**CEND1 – Cell cycle exit and neuronal differentiation 1, Bos taurus [Q08DC9]**

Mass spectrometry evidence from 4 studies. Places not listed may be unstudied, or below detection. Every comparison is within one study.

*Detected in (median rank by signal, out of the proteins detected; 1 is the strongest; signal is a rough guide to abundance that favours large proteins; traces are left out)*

- cerebral cortex  #420 of 1200 (1 study)
- arcuate nucleus  #1500 of 4300 (1 study)

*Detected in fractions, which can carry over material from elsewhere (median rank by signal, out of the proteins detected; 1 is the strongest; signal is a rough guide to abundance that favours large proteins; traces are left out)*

- rod outer segments, membranes  #170 of 2900 (1 study)
- heart, mitochondria  #730 of 3500 (1 study)